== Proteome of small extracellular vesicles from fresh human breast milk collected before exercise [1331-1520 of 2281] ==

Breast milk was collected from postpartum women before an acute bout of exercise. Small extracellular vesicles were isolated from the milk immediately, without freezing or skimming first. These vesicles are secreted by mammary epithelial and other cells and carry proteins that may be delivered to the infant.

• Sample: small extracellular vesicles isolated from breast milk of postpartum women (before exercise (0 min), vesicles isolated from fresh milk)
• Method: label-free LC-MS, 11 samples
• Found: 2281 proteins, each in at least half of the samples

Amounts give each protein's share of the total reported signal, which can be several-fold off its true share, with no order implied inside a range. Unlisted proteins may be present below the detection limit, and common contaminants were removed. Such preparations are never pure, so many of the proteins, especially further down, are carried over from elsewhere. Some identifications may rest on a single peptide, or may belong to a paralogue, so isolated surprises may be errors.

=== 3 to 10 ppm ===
• ACACA – Acetyl-CoA carboxylase 1 [Q13085] | usual location: cytoplasm and cytosol
• ADAMTS1 – A disintegrin and metalloproteinase with thrombospondin motifs 1 [Q9UHI8] | usual location: secreted and extracellular space
• ADPRS – ADP-ribosylhydrolase ARH3 [Q9NX46] | usual location: nucleus and cytoplasm
• AGPS – Alkyldihydroxyacetonephosphate synthase, peroxisomal [O00116] | usual location: peroxisome
• AGR2 – Anterior gradient protein 2 homolog [O95994] | usual location: secreted and endoplasmic reticulum
• AIMP1 – Aminoacyl tRNA synthase complex-interacting multifunctional protein 1 [Q12904] | usual location: nucleus and cytoplasm
• ALDH16A1 – Aldehyde dehydrogenase family 16 member A1 [Q8IZ83]
• ANKFY1 – Rabankyrin-5 [Q9P2R3] | usual location: cytoplasm and endosome membrane
• ARFGAP3 – ADP-ribosylation factor GTPase-activating protein 3 [Q9NP61] | usual location: cytoplasm and Golgi
• ATL1 – Atlastin-1 [Q8WXF7] | usual location: endoplasmic reticulum and Golgi
• ATP6V0D1 – V-type proton ATPase subunit d 1 [P61421] | usual location: membrane and lysosome
• ATP6V1E1 – V-type proton ATPase subunit E 1 [P36543] | usual location: apical cell membrane and cytoplasmic vesicle
• BIN1 – Myc box-dependent-interacting protein 1 [O00499] | usual location: nucleus and cytoplasm
• BIN3 – Bridging integrator 3 [Q9NQY0] | usual location: cytoplasm and cytoskeleton
• BST2 – Bone marrow stromal antigen 2 [Q10589] | usual location: Golgi and cell membrane
• BTN3A2 – Butyrophilin subfamily 3 member A2 [P78410] | usual location: cell membrane
• CC2D1B – Coiled-coil and C2 domain-containing protein 1B [Q5T0F9] | usual location: nucleus
• CCDC25 – Coiled-coil domain-containing protein 25 [Q86WR0] | usual location: cell membrane and endomembrane system
• CCNY – Cyclin-Y [Q8ND76] | usual location: cell membrane and nucleus
• CHMP6 – Charged multivesicular body protein 6 [Q96FZ7] | usual location: endomembrane system and endosome membrane
• CKB – Creatine kinase B-type [P12277] | usual location: cytoplasm and cytosol
• CLTA – Clathrin light chain A [P09496] | usual location: cytoplasmic vesicle membrane and membrane
• CRABP1 – Cellular retinoic acid-binding protein 1 [P29762] | usual location: cytoplasm
• CSDE1 – Cold shock domain-containing protein E1 [O75534] | usual location: cytoplasm and stress granule
• CTSD – Cathepsin D [P07339] | usual location: lysosome and melanosome
• CUTA – Protein CutA [O60888]
• CYB561 – Transmembrane ascorbate-dependent reductase CYB561 [P49447] | usual location: cytoplasmic vesicle and secretory vesicle
• CYB5R1 – NADH-cytochrome b5 reductase 1 [Q9UHQ9] | usual location: membrane
• CYB5R2 – NADH-cytochrome b5 reductase 2 [Q6BCY4]
• CZIB – CXXC motif containing zinc binding protein [Q9NWV4]
• DDB1 – DNA damage-binding protein 1 [Q16531] | usual location: cytoplasm and nucleus
• DDX1 – ATP-dependent RNA helicase DDX1 [Q92499] | usual location: nucleus and cytoplasm
• DHRS1 – Dehydrogenase/reductase SDR family member 1 [Q96LJ7] | usual location: endoplasmic reticulum
• DLGAP4 – Disks large-associated protein 4 [Q9Y2H0] | usual location: membrane
• DPM3 – Dolichol-phosphate mannosyltransferase subunit 3 [Q9P2X0] | usual location: endoplasmic reticulum
• EBP – 3-beta-hydroxysteroid-Delta(8),Delta(7)-isomerase [Q15125] | usual location: endoplasmic reticulum and nucleus
• EDF1 – Endothelial differentiation-related factor 1 [O60869] | usual location: cytoplasm and nucleus
• EIF2A – Eukaryotic translation initiation factor 2A [Q9BY44]
• EIF2S2 – Eukaryotic translation initiation factor 2 subunit 2 [P20042] | usual location: cytoplasm and cytosol
• EIF3D – Eukaryotic translation initiation factor 3 subunit D [O15371] | usual location: cytoplasm
• EIF3H – Eukaryotic translation initiation factor 3 subunit H [O15372] | usual location: cytoplasm
• EIF3J – Eukaryotic translation initiation factor 3 subunit J [O75822] | usual location: cytoplasm
• EIF4A2 – Eukaryotic initiation factor 4A-II [Q14240]
• EIF4B – Eukaryotic translation initiation factor 4B [P23588]
• EIF4G2 – Eukaryotic translation initiation factor 4 gamma 2 [P78344]
• ELAPOR1 – Endosome/lysosome-associated apoptosis and autophagy regulator 1 [Q6UXG2] | usual location: cell membrane and late endosome membrane
• ENO2 – Gamma-enolase [P09104] | usual location: cytoplasm and cell membrane
• ERO1A – ERO1-like protein alpha [Q96HE7] | usual location: endoplasmic reticulum and Golgi
• ERP44 – Endoplasmic reticulum resident protein 44 [Q9BS26] | usual location: endoplasmic reticulum
• EXOC1 – Exocyst complex component 1 [Q9NV70] | usual location: midbody and midbody ring
• EXOC4 – Exocyst complex component 4 [Q96A65] | usual location: midbody and midbody ring
• FAM120A – Constitutive coactivator of PPAR-gamma-like protein 1 [Q9NZB2] | usual location: cytoplasm and cell membrane
• FARSA – Phenylalanine--tRNA ligase alpha subunit [Q9Y285] | usual location: cytoplasm
• FGGY – FGGY carbohydrate kinase domain-containing protein [Q96C11]
• FKBP2 – Peptidyl-prolyl cis-trans isomerase FKBP2 [P26885] | usual location: endoplasmic reticulum
• FNBP1 – Formin-binding protein 1 [Q96RU3] | usual location: cytoplasm and cytoskeleton
• FNTA – Protein farnesyltransferase/geranylgeranyltransferase type-1 subunit alpha [P49354]
• GAB1 – GRB2-associated-binding protein 1 [Q13480]
• GNAI2 – Guanine nucleotide-binding protein G(i) subunit alpha-2 [P04899] | usual location: cytoplasm and cytoskeleton
• GNPNAT1 – Glucosamine 6-phosphate N-acetyltransferase [Q96EK6] | usual location: Golgi and endosome membrane
• GPAT4 – Glycerol-3-phosphate acyltransferase 4 [Q86UL3] | usual location: endoplasmic reticulum
• GRK2 – Beta-adrenergic receptor kinase 1 [P25098] | usual location: cytoplasm and cell membrane
• GSTM1 – Glutathione S-transferase Mu 1 [P09488] | usual location: cytoplasm
• GSTM2 – Glutathione S-transferase Mu 2 [P28161] | usual location: cytoplasm
• GSTT1 – Glutathione S-transferase theta-1 [P30711] | usual location: cytoplasm
• HM13 – Signal peptide peptidase [Q8TCT9] | usual location: endoplasmic reticulum and membrane
• IDE – Insulin-degrading enzyme [P14735] | usual location: cytoplasm and cytosol
• INPP5A – Inositol polyphosphate-5-phosphatase A [Q14642] | usual location: cell membrane and cell projection
• ISG20 – Interferon-stimulated gene 20 kDa protein [Q96AZ6] | usual location: nucleus and nucleolus
• ITGA2 – Integrin alpha-2 [P17301] | usual location: membrane
• ITGB4 – Integrin beta-4 [P16144] | usual location: cell membrane and cell junction
• KEAP1 – Kelch-like ECH-associated protein 1 [Q14145] | usual location: cytoplasm and nucleus
• KLC2 – Kinesin light chain 2 [Q9H0B6] | usual location: cytoplasm and cytoskeleton
• KRT18 – Keratin, type I cytoskeletal 18 [P05783] | usual location: nucleus and cytoplasm
• KYAT3 – Kynurenine--oxoglutarate transaminase 3 [Q6YP21]
• LAMA3 – Laminin subunit alpha-3 [Q16787] | usual location: secreted and extracellular space
• LANCL2 – LanC-like protein 2 [Q9NS86] | usual location: nucleus and cytoplasm
• LRP2 – Low-density lipoprotein receptor-related protein 2 [P98164] | usual location: apical cell membrane and endosome lumen
• LTBP1 – Latent-transforming growth factor beta-binding protein 1 [Q14766] | usual location: secreted and extracellular space
• LY96 – Lymphocyte antigen 96 [Q9Y6Y9] | usual location: secreted and extracellular space
• LYPLAL1 – Lysophospholipase-like protein 1 [Q5VWZ2] | usual location: cytoplasm and cytosol
• MAN1A2 – Mannosyl-oligosaccharide 1,2-alpha-mannosidase IB [O60476] | usual location: Golgi
• MAPK3 – Mitogen-activated protein kinase 3 [P27361] | usual location: cytoplasm and nucleus
• MBTPS1 – Membrane-bound transcription factor site-1 protease [Q14703] | usual location: endoplasmic reticulum and Golgi
• MEST – Mesoderm-specific transcript homolog protein [Q5EB52] | usual location: endoplasmic reticulum
• METAP1 – Methionine aminopeptidase 1 [P53582] | usual location: cytoplasm
• MGRN1 – E3 ubiquitin-protein ligase MGRN1 [O60291] | usual location: early endosome and cytoplasm
• MGST2 – Microsomal glutathione S-transferase 2 [Q99735] | usual location: endoplasmic reticulum and microsome membrane
• MINDY1 – Ubiquitin carboxyl-terminal hydrolase MINDY-1 [Q8N5J2]
• MTMR1 – Phosphatidylinositol-3-phosphate phosphatase MTMR1 [Q13613] | usual location: cell membrane and cytoplasm
• MTURN – Maturin [Q8N3F0] | usual location: cytoplasm
• NHSL2 – NHS-like protein 2 [Q5HYW2]
• NIF3L1 – NIF3-like protein 1 [Q9GZT8] | usual location: cytoplasm and nucleus
• NUDC – Nuclear migration protein nudC [Q9Y266] | usual location: cytoplasm and cytoskeleton
• OSBPL9 – Oxysterol-binding protein-related protein 9 [Q96SU4] | usual location: late endosome membrane and Golgi
• OTUD7B – OTU domain-containing protein 7B [Q6GQQ9] | usual location: cytoplasm and nucleus
• PADI2 – Protein-arginine deiminase type-2 [Q9Y2J8] | usual location: cytoplasm
• PAFAH2 – Platelet-activating factor acetylhydrolase 2, cytoplasmic [Q99487] | usual location: cytoplasm and membrane
• PEA15 – Astrocytic phosphoprotein PEA-15 [Q15121] | usual location: cytoplasm
• PGGT1B – Geranylgeranyl transferase type-1 subunit beta [P53609]
• PGP – Glycerol-3-phosphate phosphatase [A6NDG6]
• PHACTR4 – Phosphatase and actin regulator 4 [Q8IZ21] | usual location: cytoplasm and cell projection
• PHYHD1 – Phytanoyl-CoA dioxygenase domain-containing protein 1 [Q5SRE7]
• PIP4K2B – Phosphatidylinositol 5-phosphate 4-kinase type-2 beta [P78356] | usual location: endoplasmic reticulum and cell membrane
• PIP5K1C – Phosphatidylinositol 4-phosphate 5-kinase type-1 gamma [O60331] | usual location: cell membrane and endomembrane system
• PPIC – Peptidyl-prolyl cis-trans isomerase C [P45877] | usual location: cytoplasm
• PPM1A – Protein phosphatase 1A [P35813] | usual location: nucleus and cytoplasm
• PPP2R2A – Serine/threonine-protein phosphatase 2A 55 kDa regulatory subunit B alpha isoform [P63151]
• PPP5C – Serine/threonine-protein phosphatase 5 [P53041] | usual location: nucleus and cytoplasm
• PRADC1 – Protease-associated domain-containing protein 1 [Q9BSG0] | usual location: secreted
• PRKAA2 – 5'-AMP-activated protein kinase catalytic subunit alpha-2 [P54646] | usual location: cytoplasm and nucleus
• PRKCI – Protein kinase C iota type [P41743] | usual location: cytoplasm and membrane
• PROSER2 – Proline and serine-rich protein 2 [Q86WR7]
• PRPSAP2 – Phosphoribosyl pyrophosphate synthase-associated protein 2 [O60256]
• PSMA3 – Proteasome subunit alpha type-3 [P25788] | usual location: cytoplasm and nucleus
• PSMB6 – Proteasome subunit beta type-6 [P28072] | usual location: cytoplasm and nucleus
• PSMB7 – Proteasome subunit beta type-7 [Q99436] | usual location: cytoplasm and nucleus
• PSMC6 – 26S proteasome regulatory subunit 10B [P62333] | usual location: cytoplasm and nucleus
• PSMD1 – 26S proteasome non-ATPase regulatory subunit 1 [Q99460]
• PSMD14 – 26S proteasome non-ATPase regulatory subunit 14 [O00487]
• PSMD3 – 26S proteasome non-ATPase regulatory subunit 3 [O43242]
• PSMD6 – 26S proteasome non-ATPase regulatory subunit 6 [Q15008]
• PSMD7 – 26S proteasome non-ATPase regulatory subunit 7 [P51665]
• PTER – N-acetyltaurine hydrolase [Q96BW5] | usual location: cytoplasm and cytosol
• PTGES3 – Prostaglandin E synthase 3 [Q15185] | usual location: cytoplasm
• PTPN6 – Tyrosine-protein phosphatase non-receptor type 6 [P29350] | usual location: cytoplasm and nucleus
• PTTG1IP – Pituitary tumor-transforming gene 1 protein-interacting protein [P53801] | usual location: membrane and cytoplasm
• PYCR3 – Pyrroline-5-carboxylate reductase 3 [Q53H96] | usual location: cytoplasm
• RAB27B – Ras-related protein Rab-27B [O00194] | usual location: membrane and late endosome
• RAB29 – Ras-related protein Rab-7L1 [O14966] | usual location: cell membrane and cytoplasm
• RALGAPB – Ral GTPase-activating protein subunit beta [Q86X10]
• RANBP1 – Ran-specific GTPase-activating protein [P43487]
• RAP2A – Ras-related protein Rap-2a [P10114] | usual location: midbody and cell projection
• RAPGEF3 – Rap guanine nucleotide exchange factor 3 [O95398] | usual location: endomembrane system
• RBM47 – RNA-binding protein 47 [A0AV96] | usual location: nucleus and cytoplasm
• RGL2 – Ral guanine nucleotide dissociation stimulator-like 2 [O15211]
• RIPK1 – Receptor-interacting serine/threonine-protein kinase 1 [Q13546] | usual location: cytoplasm and cell membrane
• RPL36 – Large ribosomal subunit protein eL36 [Q9Y3U8] | usual location: cytoplasm and cytosol
• RPS12 – Small ribosomal subunit protein eS12 [P25398] | usual location: cytoplasm and nucleus
• RPS21 – Small ribosomal subunit protein eS21 [P63220] | usual location: cytoplasm and cytosol
• RPS6KA3 – Ribosomal protein S6 kinase alpha-3 [P51812] | usual location: nucleus and cytoplasm
• RUVBL1 – RuvB-like 1 [Q9Y265] | usual location: nucleus and nucleoplasm
• S100A9 – Protein S100-A9 [P06702] | usual location: secreted and cytoplasm
• SCRN2 – Secernin-2 [Q96FV2]
• SDC2 – Syndecan-2 [P34741] | usual location: membrane
• SDSL – Serine dehydratase-like [Q96GA7]
• SEC24D – Protein transport protein Sec24D [O94855] | usual location: cytoplasmic vesicle and copii-coated vesicle membrane
• SEPTIN8 – Septin-8 [Q92599] | usual location: cytoplasm and cytoskeleton
• SERPINA3 – Alpha-1-antichymotrypsin [P01011] | usual location: secreted
• SH3BGRL – Adapter SH3BGRL [O75368] | usual location: cytoplasm and cytosol
• SH3BGRL2 – SH3 domain-binding glutamic acid-rich-like protein 2 [Q9UJC5] | usual location: nucleus
• SHTN1 – Shootin-1 [A0MZ66] | usual location: perikaryon and cell projection
• SLC25A29 – Mitochondrial basic amino acids transporter [Q8N8R3] | usual location: mitochondrion
• SLC2A1 – Solute carrier family 2, facilitated glucose transporter member 1 [P11166] | usual location: cell membrane and melanosome
• SLC35B2 – Adenosine 3'-phospho 5'-phosphosulfate transporter 1 [Q8TB61] | usual location: Golgi
• SNF8 – Vacuolar-sorting protein SNF8 [Q96H20] | usual location: cytoplasm and endosome membrane
• SNX27 – Sorting nexin-27 [Q96L92] | usual location: early endosome membrane and cytoplasm
• SNX33 – Sorting nexin-33 [Q8WV41] | usual location: cytoplasm and cytosol
• SPINT2 – Kunitz-type protease inhibitor 2 [O43291] | usual location: cell membrane and cytoplasm
• SPPL2A – Signal peptide peptidase-like 2A [Q8TCT8] | usual location: late endosome membrane and lysosome
• SSH3 – Protein phosphatase Slingshot homolog 3 [Q8TE77] | usual location: cytoplasm and cytoskeleton
• STAT1 – Signal transducer and activator of transcription 1-alpha/beta [P42224] | usual location: cytoplasm and nucleus
• STAT5B – Signal transducer and activator of transcription 5B [P51692] | usual location: cytoplasm and nucleus
• STK17B – Serine/threonine-protein kinase 17B [O94768] | usual location: nucleus and cell membrane
• STX7 – Syntaxin-7 [O15400] | usual location: early endosome membrane
• SURF4 – Surfeit locus protein 4 [O15260] | usual location: endoplasmic reticulum and Golgi
• SVIP – Small VCP/p97-interacting protein [Q8NHG7] | usual location: membrane and smooth endoplasmic reticulum membrane
• TAPBP – Tapasin [O15533] | usual location: endoplasmic reticulum
• TASOR2 – Protein TASOR 2 [Q5VWN6]
• TBC1D10B – TBC1 domain family member 10B [Q4KMP7] | usual location: cytoplasm and cell membrane
• TBC1D4 – TBC1 domain family member 4 [O60343] | usual location: cytoplasm
• TGFB3 – Transforming growth factor beta-3 proprotein [P10600] | usual location: secreted and extracellular space
• TGM2 – Protein-glutamine gamma-glutamyltransferase 2 [P21980] | usual location: cytoplasm and cytosol
• THEM6 – Protein THEM6 [Q8WUY1] | usual location: secreted
• TIMP4 – Metalloproteinase inhibitor 4 [Q99727] | usual location: secreted
• TJP3 – Tight junction protein ZO-3 [O95049] | usual location: cell membrane and cell junction
• TMED9 – Transmembrane emp24 domain-containing protein 9 [Q9BVK6] | usual location: endoplasmic reticulum and Golgi
• TMEM30A – Cell cycle control protein 50A [Q9NV96] | usual location: membrane and cell membrane
• TMT1A – Thiol S-methyltransferase TMT1A [Q9H8H3] | usual location: lipid droplet and endoplasmic reticulum
• TMX3 – Protein disulfide-isomerase TMX3 [Q96JJ7] | usual location: endoplasmic reticulum
• TPD52L2 – Tumor protein D54 [O43399]
• TSNAX – Translin-associated protein X [Q99598] | usual location: cytoplasm and perinuclear region
• TSPAN14 – Tetraspanin-14 [Q8NG11] | usual location: cell membrane
• UBE2M – NEDD8-conjugating enzyme Ubc12 [P61081]
• UNC13B – Protein unc-13 homolog B [O14795] | usual location: cytoplasm and membrane
• USP15 – Ubiquitin carboxyl-terminal hydrolase 15 [Q9Y4E8] | usual location: cytoplasm and nucleus
• USP9X – Ubiquitin carboxyl-terminal hydrolase 9X [Q93008] | usual location: cytoplasm and cytosol
• VPS37B – Vacuolar protein sorting-associated protein 37B [Q9H9H4] | usual location: late endosome membrane
• VPS52 – Vacuolar protein sorting-associated protein 52 homolog [Q8N1B4] | usual location: Golgi and endosome membrane
• VTCN1 – V-set domain-containing T-cell activation inhibitor 1 [Q7Z7D3] | usual location: cell membrane